**Transmembrane protein 109 (TMEM109) in Felis catus**

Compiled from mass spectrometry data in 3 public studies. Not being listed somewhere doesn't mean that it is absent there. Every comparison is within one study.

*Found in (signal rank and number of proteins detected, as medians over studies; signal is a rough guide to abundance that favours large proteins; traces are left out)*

adipose tissue [rank 110 of 350 (1 study)]
skeletal muscle [rank 270 of 2100 (1 study)]
connective tissue [rank 480 of 1800 (1 study)]
oocytes [rank 1400 of 3200 (1 study)]
renal cortex [rank 1600 of 2600 (1 study)]